Ssh1 Protein phosphatase Slingshot homolog 1, Mus musculus [Q76I79]

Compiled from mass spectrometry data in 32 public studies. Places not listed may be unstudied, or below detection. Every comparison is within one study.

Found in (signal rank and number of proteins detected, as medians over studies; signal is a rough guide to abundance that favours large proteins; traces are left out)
- spinal cord macrophages: #3100 of 8400 (1 study)
- striatum: #3300 of 7800 (1 study)
- mast cells: #3100 of 6600 (1 study)
- hypothalamus: #3300 of 6700 (2 studies, 3100 to 3400)
- induced regulatory T cells: #2500 of 3800 (1 study)
- podocytes: #3600 of 7400 (1 study)
- natural killer cells: #2900 of 4600 (1 study)
- glomeruli: #4500 of 9700 (1 study)
- cortical neurons: #4400 of 8600 (1 study)
- mini-oocytes: #3800 of 6000 (1 study)
- lung: #4900 of 9400 (2 studies, 3900 to 6000)
- hippocampus: #4300 of 6800 (1 study)
- retina: #4500 of 7300 (1 study)
- cortex: #4300 of 6700 (1 study)
- embryonic fibroblasts: #5200 of 8600 (2 studies, 4900 to 5500)
- microglia: #4800 of 7400 (1 study)
- CD4+ T cells: #4900 of 7100 (1 study)
- MIN6 cells: #5300 of 8300 (1 study)
- liver: #7000 of 11000 (1 study)
- brain: #6800 of 9900 (1 study)
- kidney: #7100 of 11000 (1 study)

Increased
- interferon gamma vs untreated, in cultured Kras-driven mouse cancer cells (PMXS vector control line): 1.3× (n=3)
- 50 nM rapamycin (40 h) vs DMSO in Ctu1 knockout cells, in mouse EPP2 pancreatic cancer cells with doxycycline-induced Cas9: 1.7× (n=5)
- 50 nM rapamycin (40 h) vs DMSO in Elp3 knockout cells, in mouse EPP2 pancreatic cancer cells with doxycycline-induced Cas9: 1.9× (n=5)
- medium from Atg7 knockout adipocytes vs medium from wild type adipocytes, both on high-fat diet, in medium conditioned for 24 h by gonadal white adipose tissue adipocytes from high-fat-diet-fed mice: 1.6× (n=4)
- 4F mini-oocytes (day 21) vs in vivo fully grown oocytes, in oocyte-like cells (mini-oocytes) induced in culture from mouse embryonic stem cells vs fully grown oocytes collected from ovaries of mice: 1.8× (n=3)
- postnatal day 5 vs day 2, in oocytes isolated from mouse ovaries: 4.2× (n=6)

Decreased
- activated vs naive, in primary B cells from mouse lymph nodes: 7× (n=3)
- LPS and IL-4 (24 h) vs naive, in CD19+ B cells sorted from lymph nodes of adult C57BL/6 mice: 2.5× (n=3)
- anti-CD40 + IL-4 (40 h) vs naive, in B cells purified from lymph nodes of adult C57BL/6 mice: 5× (n=3)
- anti-IgM (40 h) vs naive, in B cells purified from lymph nodes of adult C57BL/6 mice: 5.4× (n=3)
- anti-IgM + anti-CD40 (40 h) vs naive, in B cells purified from lymph nodes of adult C57BL/6 mice: 12× (n=3)
- anti-IgM + anti-CD40 + IL-4 (40 h) vs naive, in B cells purified from lymph nodes of adult C57BL/6 mice: 7.1× (n=3)
- anti-IgM + IL-4 (40 h) vs naive, in B cells purified from lymph nodes of adult C57BL/6 mice: 6.1× (n=3)
- day 3 vs day 0 of reprogramming, wild-type, in mouse embryonic fibroblasts and early iPSC colonies during reprogramming with Yamanaka factors: 1.8× (n=3)
- day 3 vs day 0 of reprogramming, CYLD-deficient, in mouse embryonic fibroblasts and early iPSC colonies during reprogramming with Yamanaka factors: 2.2× (n=3)

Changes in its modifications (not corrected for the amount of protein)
- S516 phosphorylation (Q76I79): long-acting glucagon analogue vs vehicle, chow diet, in liver of mice: 10× higher (n=4)
- S585 phosphorylation (Q76I79): HBSS starvation (1 h) vs fed DMEM, in ULK1-re-expressing cells, in ULK1/ULK2 double knockout mouse embryonic fibroblasts: 4.1× lower (n=5)
- S585 phosphorylation (Q76I79): high KCl (56 mM, 5 min) vs low KCl (5.6 mM, 5 min), in cultured hippocampal neurons from mouse embryos (DIV21): 1.4× higher (n=4)
- S607 phosphorylation (Q76I79): HBSS starvation (1 h) vs fed DMEM, in ULK1-re-expressing cells, in ULK1/ULK2 double knockout mouse embryonic fibroblasts: 1.6× lower (n=5)
- S607 phosphorylation (Q76I79): 4OHT induction of cRAF-ErT2 (2 h) vs non-induced, both with DMSO, in Erk1-knockout, Erk2-null mouse embryonic stem cells expressing analogue-sensitive Erk2 Q103A and inducible cRAF-ErT2: 1.5× higher (n=3)
- S9 phosphorylation (Q76I79): HBSS starvation (1 h) vs fed DMEM, in ULK1-re-expressing cells, in ULK1/ULK2 double knockout mouse embryonic fibroblasts: 1.7× higher (n=5)
- S929 phosphorylation (Q76I79): K3 tauopathy model vs wild type, both vehicle-treated, in left brain hemisphere (without cerebellum) of male mice: 1.5× higher (n=4)
- S932 phosphorylation (Q76I79): 72 h of epiblast-like cell induction vs untreated, in mouse embryonic stem cells (E14TG2a) differentiated towards epiblast-like cells: 2.4× lower (n=4)
- S963 phosphorylation (Q76I79): etoposide (0.5 µM, 4 h) vs untreated, in mouse embryonic stem cells grown in SILAC medium: 4.6× lower (n=2)